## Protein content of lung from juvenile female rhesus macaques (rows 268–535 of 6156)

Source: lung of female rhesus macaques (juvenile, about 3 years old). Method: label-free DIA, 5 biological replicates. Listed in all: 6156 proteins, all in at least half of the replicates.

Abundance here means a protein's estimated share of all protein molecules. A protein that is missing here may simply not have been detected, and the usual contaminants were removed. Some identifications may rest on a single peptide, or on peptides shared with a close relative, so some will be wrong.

* I0FIM4	360 ppm
* P4HB Protein disulfide-isomerase	350 ppm
* HNRNPU Heterogeneous nuclear ribonucleoprotein U	350 ppm
* MED1 Mediator of RNA polymerase II transcription subunit 1	350 ppm
* PRDX5 Peroxiredoxin-5	350 ppm
* COL6A6 Collagen type VI alpha 6 chain	350 ppm
* ARPC4 Actin-related protein 2/3 complex subunit 4	350 ppm
* S100A4 Protein S100	350 ppm
* S100A11 Protein S100	350 ppm
* A0A1D5QS02	340 ppm
* LDHD Probable D-lactate dehydrogenase, mitochondrial	340 ppm
* VDAC2 Non-selective voltage-gated ion channel VDAC2	340 ppm
* A2M Alpha-2-macroglobulin	340 ppm
* GSTM4 Glutathione S-transferase	340 ppm
* F7GYP6	330 ppm
* EGK_18543 Tryptophan--tRNA ligase, cytoplasmic	330 ppm
* ACE Angiotensin-converting enzyme	330 ppm
* F6QU58	330 ppm
* IFITM10 Cathepsin D	330 ppm
* FGB Fibrinogen beta chain	330 ppm
* HPGD 15-hydroxyprostaglandin dehydrogenase [NAD(+)]	330 ppm
* AGR2 Anterior gradient 2, protein disulphide isomerase family member	330 ppm
* EGK_04932 Collagen alpha-3(VI) chain	320 ppm
* RTN4 Reticulon	320 ppm
* UBE2N E2 ubiquitin-conjugating enzyme	320 ppm
* H2AC21 Histone H2A	320 ppm
* EGK_04742 Isocitrate dehydrogenase [NADP]	320 ppm
* F7FFN3	320 ppm
* EGK_07584 Transitional endoplasmic reticulum ATPase	320 ppm
* C10orf116 Adipose specific 2	320 ppm
* HNRNPDL Heterogeneous nuclear ribonucleoprotein D-like	310 ppm
* MAOA Amine oxidase	310 ppm
* EGK_11172 Ig-like domain-containing protein	310 ppm
* EGK_14701 RNA helicase	310 ppm
* EGK_10043 small monomeric GTPase	310 ppm
* EGK_02692 Actin-depolymerizing factor	300 ppm
* F7FVR3	300 ppm
* CAPN2 Calpain-2 catalytic subunit	300 ppm
* TGFBI Transforming growth factor-beta-induced protein ig-h3	300 ppm
* EGK_02619 Heat shock protein family A (Hsp70) member 12B	300 ppm
* EGK_18661 Mammalian defensins domain-containing protein	300 ppm, detected in 4 of 5
* LYZF1 Lysozyme C	300 ppm
* DES Desmin	300 ppm
* A0A059TER6 Microtubule-associated protein	300 ppm
* LMNB2 Lamin-B2	290 ppm
* DPT Dermatopontin	290 ppm
* EGK_13084 Methenyltetrahydrofolate synthase domain-containing protein	290 ppm
* A0A1D5Q1B7	290 ppm
* LOC106996346 Small ribosomal subunit protein uS2	290 ppm
* ORM1 Alpha-1-acid glycoprotein	290 ppm
* A0A1D5R2V5	290 ppm
* EGK_03116 NADH-cytochrome b5 reductase	290 ppm
* WDR1 WD repeat-containing protein 1	290 ppm
* RHOA Ras homolog family member A	280 ppm
* A0A1D5QB83	280 ppm
* A0A1D5Q5I8	280 ppm
* A0A1D5R7T7	280 ppm
* SFN 14-3-3 protein sigma	280 ppm
* DDX17 RNA helicase	280 ppm
* HNRNPH1 Heteroous nuclear ribonucleoprotein H1	280 ppm
* SLC25A6 ADP/ATP translocase	270 ppm
* RALA small monomeric GTPase	270 ppm
* SERPINB6 Serpin B6	270 ppm
* EPHX1 Epoxide hydrolase	270 ppm
* EGK_12095 Serotransferrin	270 ppm, detected in 4 of 5
* EEF2 Elongation factor 2	270 ppm
* CAV2 Caveolin	270 ppm, detected in 4 of 5
* H2AZ1 Histone H2A	270 ppm
* A0A1D5QA62	270 ppm
* PRCC Proline rich mitotic checkpoint control factor	270 ppm
* NOC2L NOC2 like nucleolar associated transcriptional repressor	260 ppm, detected in 4 of 5
* AZU1 Azurocidin	260 ppm
* SOD2 Superoxide dismutase [Mn], mitochondrial	260 ppm
* KATNAL2 Katanin p60 ATPase-containing subunit A-like 2	260 ppm
* F7EFW1 Ectonucleoside triphosphate diphosphohydrolase 1	260 ppm
* DDAH2 DDAH family member 2, ADMA-independent	260 ppm
* FASN Fatty acid synthase	260 ppm
* ACTN4 Actinin alpha 4	260 ppm
* EGK_01700 Laminin subunit beta-3	260 ppm
* CAPN1 Calpain-1 catalytic subunit	260 ppm
* TLN2 Talin 2	260 ppm
* ENO3 Beta-enolase	260 ppm
* MYLK2 Myosin light chain kinase 2, skeletal/cardiac muscle	250 ppm
* EGK_14778 Small ribosomal subunit protein uS13	250 ppm
* NPNT Nephronectin	250 ppm
* PTGES3 Prostaglandin E synthase 3	250 ppm
* RAN GTP-binding nuclear protein Ran	250 ppm
* A0A1D5RAJ7	250 ppm
* Mamu-B MHC class I protein	250 ppm
* NCL Nucleolin	250 ppm
* RPL6 60S ribosomal protein L6	250 ppm
* F7GMK4 Ig-like domain-containing protein	250 ppm
* I2CUK8	250 ppm
* SLC25A4 ADP/ATP translocase	250 ppm
* EGK_18628 Ig-like domain-containing protein	250 ppm
* F6WA43 Uncharacterized protein	240 ppm
* I2CUW4	240 ppm
* SFPQ Splicing factor proline and glutamine rich	240 ppm
* GPRC5A Uncharacterized protein	240 ppm
* TMPO Thymopoietin	240 ppm
* RPL12 Large ribosomal subunit protein uL11	240 ppm
* SAMHD1 Deoxynucleoside triphosphate triphosphohydrolase SAMHD1	240 ppm
* A0A1D5R005	240 ppm
* A0A1D5QP73	240 ppm
* AGRN Agrin	240 ppm
* DCXR L-xylulose reductase	240 ppm
* ETFB Electron transfer flavoprotein subunit beta	240 ppm
* PPP2CB Serine/threonine-protein phosphatase	240 ppm
* HP1BP3 Heterochromatin protein 1-binding protein 3	240 ppm
* F11R Junctional adhesion molecule A	240 ppm
* TTR Transthyretin	230 ppm
* UBA1 Ubiquitin-like modifier-activating enzyme 1	230 ppm
* CD47 Leukocyte surface antigen CD47	230 ppm
* SEPTIN8 Septin	230 ppm
* HSPD1 60 kDa heat shock protein, mitochondrial	230 ppm
* CES1 Carboxylic ester hydrolase	230 ppm
* GNB1 G protein subunit beta 1	230 ppm
* GCN1 60S acidic ribosomal protein P0	230 ppm
* ANXA11 Annexin	230 ppm
* HRG Histidine-rich glycoprotein	230 ppm
* RAB5C small monomeric GTPase	230 ppm
* FSCN1 Fascin	230 ppm
* YWHAB 14-3-3 protein beta/alpha	230 ppm
* HSPCA Heat shock 90kDa protein 1, alpha	230 ppm
* CLIC1 Chloride intracellular channel protein	230 ppm
* BANF1 Barrier-to-autointegration factor	230 ppm
* RPN1 Dolichyl-diphosphooligosaccharide--protein glycosyltransferase subunit 1	220 ppm
* F6ZDE9	220 ppm
* A0A1D5RC94	220 ppm
* ATP1B1 Sodium/potassium-transporting ATPase subunit beta	220 ppm
* A0A1D5QWN7	220 ppm
* SRI Sorcin	220 ppm
* TFR2 Transferrin receptor 2	220 ppm
* CAMP Cathelicidin antimicrobial peptide	220 ppm
* CA1 Carbonic anhydrase	220 ppm
* ADH5 S-(hydroxymethyl)glutathione dehydrogenase	220 ppm
* RPS3 Small ribosomal subunit protein uS3	220 ppm
* AKR1B1 aldose reductase	220 ppm
* Q9TS71 CALRETICULIN=RUBELLA virus RNA binding protein	220 ppm
* CAPG Macrophage-capping protein	220 ppm
* PAPSS2 3'-phosphoadenosine 5'-phosphosulfate synthase 2	220 ppm
* H1-5 H1.5 linker histone, cluster member	220 ppm
* FERMT2 Fermitin family homolog 2 isoform 2	220 ppm
* A0A1D5RIU6	210 ppm
* RPLP1 Large ribosomal subunit protein P1	210 ppm
* ARPC5 Actin-related protein 2/3 complex subunit 5	210 ppm
* ITGA1 Integrin alpha-1	210 ppm
* HPX Hemopexin	210 ppm
* SORBS3 Vinexin	210 ppm
* GPX1 Glutathione peroxidase	210 ppm
* UQCRC1 Cytochrome b-c1 complex subunit 1, mitochondrial	210 ppm
* A0A1D5RDJ3	210 ppm
* A0A1D5R1N5	210 ppm
* GPD1L Glycerol-3-phosphate dehydrogenase [NAD(+)]	210 ppm
* A0A1D5R4U5	210 ppm
* GLUD1 Glutamate dehydrogenase 1, mitochondrial	210 ppm
* A0A1D5QYM6	210 ppm
* SYPL1 Synaptophysin like 1	210 ppm
* HADHA Trifunctional enzyme subunit alpha, mitochondrial	210 ppm
* A0A1D5QBY1	210 ppm
* MYO3B non-specific serine/threonine protein kinase	210 ppm
* AKR1B10 Aldo-keto reductase family 1 member B10	210 ppm
* ILK Scaffold protein ILK	210 ppm
* Mamu-DRA1 MHC class II antigen	210 ppm
* APOA2 Apolipoprotein A-II	200 ppm
* Mamu-A MHC class I antigen	200 ppm
* A0A1D5Q6M3	200 ppm
* EGK_06115 Neuroblast differentiation-associated protein AHNAK	200 ppm
* HNRNPM Heterogeneous nuclear ribonucleoprotein M	200 ppm
* BLVRA Biliverdin reductase A	200 ppm
* ERP29 Endoplasmic reticulum resident protein 29	200 ppm
* SRSF1 Serine/arginine-rich splicing factor 1	200 ppm
* MGST2 Microsomal glutathione S-transferase 2	200 ppm
* ANXA7 Annexin	200 ppm
* ALPI Alkaline phosphatase	200 ppm
* PYGB Alpha-1,4 glucan phosphorylase	190 ppm
* GDI2 Rab GDP dissociation inhibitor	190 ppm
* AP5S1 Protein C20orf29	190 ppm
* PDLIM1 PDZ and LIM domain 1	190 ppm
* TMEM43 Transmembrane protein 43	190 ppm
* MYOF Myoferlin	190 ppm
* GC Vitamin D-binding protein	190 ppm
* ATP6 ATP synthase subunit a	190 ppm, detected in 4 of 5
* ALDH1L1 10-formyltetrahydrofolate dehydrogenase	190 ppm
* F6TLV2	190 ppm
* A0A1D5QW22	190 ppm
* IDH2 isocitrate dehydrogenase (NADP(+))	190 ppm
* A0A1D5QIR6	190 ppm
* F7G304	190 ppm
* XRCC6 X-ray repair cross-complementing protein 6	190 ppm
* CS Citrate synthase	190 ppm
* RPLP2 Large ribosomal subunit protein P2	190 ppm
* COL18A1 Collagen alpha-1(XVIII) chain isoform 2	190 ppm
* AOC3 Amine oxidase	190 ppm
* EGK_18077 Peptidase S1 domain-containing protein	190 ppm
* ANXA4 Annexin	190 ppm
* PPP2R1A Protein phosphatase 2 scaffold subunit Aalpha	190 ppm
* CCT8 T-complex protein 1 subunit theta	190 ppm
* MT-CO2 Cytochrome c oxidase subunit 2	190 ppm
* MYO1B Unconventional myosin-Ib	190 ppm
* PLG Plasminogen	190 ppm
* S100A8 Protein S100	180 ppm
* COMT Catechol O-methyltransferase	180 ppm
* F7EYA0 C-type lectin domain-containing protein	180 ppm, detected in 4 of 5
* HNRNPUL2 Heterogeneous nuclear ribonucleoprotein U-like protein 2	180 ppm
* KCTD12 BTB/POZ domain-containing protein KCTD12	180 ppm
* ILF2 Interleukin enhancer-binding factor 2	180 ppm
* RAB7A Ras-related protein Rab-7a	180 ppm
* EGK_05375 Malate dehydrogenase	180 ppm
* CNN1 Calponin	180 ppm
* CALD1 Caldesmon isoform 5	180 ppm
* A0A1D5Q045	170 ppm
* SLMAP Sarcolemmal membrane-associated protein	170 ppm
* A0A1D5QVR9	170 ppm
* GOT2 Aspartate aminotransferase	170 ppm
* F7HS59 Uncharacterized protein	170 ppm
* RPL29 60S ribosomal protein L29	170 ppm
* A0A1D5QU34	170 ppm
* GNL1 Guanine nucleotide-binding protein-like 1	170 ppm
* EGK_05707 Ig-like domain-containing protein	170 ppm
* PDCD6IP Programmed cell death 6-interacting protein	170 ppm
* HACD2 Very-long-chain (3R)-3-hydroxyacyl-CoA dehydratase	170 ppm
* SERPINC1 Antithrombin-III	170 ppm
* MYADM Myeloid-associated differentiation marker	170 ppm
* RPS16 Small ribosomal subunit protein uS9	170 ppm
* ARPC2 Arp2/3 complex 34 kDa subunit	170 ppm
* TPM1 Tropomyosin 1	160 ppm
* EGK_19775 hexokinase	160 ppm
* I2CYD2	160 ppm
* F6X8A9	160 ppm
* DONSON ATP synthase peripheral stalk subunit OSCP, mitochondrial	160 ppm
* SLC25A24 Mitochondrial adenyl nucleotide antiporter SLC25A24	160 ppm
* GIMAP4 GTPase, IMAP family member 4	160 ppm
* LAP3 Cytosol aminopeptidase	160 ppm
* CAPZB F-actin-capping protein subunit beta	160 ppm
* CTNND1 Catenin delta 1	160 ppm
* F6TSQ5	160 ppm
* F6XR95	160 ppm
* F7DV12	160 ppm
* ELANE Elastase, neutrophil expressed	160 ppm
* TPM2 Tropomyosin 2	160 ppm
* F7BS81	160 ppm
* A0A1D5R846	160 ppm
* LIMS1 LIM and senescent cell antigen-like-containing domain protein	160 ppm
* EGK_08045 Arachidonate 15-lipoxygenase	160 ppm
* CD44 CD44 antigen	160 ppm
* CSTB Cystatin-B	160 ppm
* FBLL1 Fibrillarin like 1	160 ppm
* LMNB1 Lamin B1	150 ppm
* PPP1CA Serine/threonine-protein phosphatase	150 ppm
* DECR1 2,4-dienoyl-CoA reductase [(3E)-enoyl-CoA-producing], mitochondrial	150 ppm
* EGK_17210 Heterogeneous nuclear ribonucleoprotein A/B	150 ppm
* I2CTI4	150 ppm
* F7FKY6	150 ppm
* A0A1D5QX99	150 ppm
* A0A1D5Q5N4	150 ppm
* EGK_19694 C-type lectin domain-containing protein	150 ppm, detected in 4 of 5
* GPI Glucose-6-phosphate isomerase	150 ppm
* RALY RALY heteroous nuclear ribonucleoprotein	150 ppm
* ITGA3 Integrin subunit alpha 3	150 ppm
* P82317 Neutrophil defensin 2	150 ppm, detected in 4 of 5
* EGK_00996 RRM domain-containing protein	150 ppm
* RAC2 small monomeric GTPase	150 ppm
* DYNLL2 Dynein light chain	150 ppm
* PECAM1 Platelet endothelial cell adhesion molecule	150 ppm
* CTNNB1 Catenin beta-1	150 ppm
* ARHGAP1 Rho GTPase activating protein 1	150 ppm
* SOD3 Superoxide dismutase [Cu-Zn]	150 ppm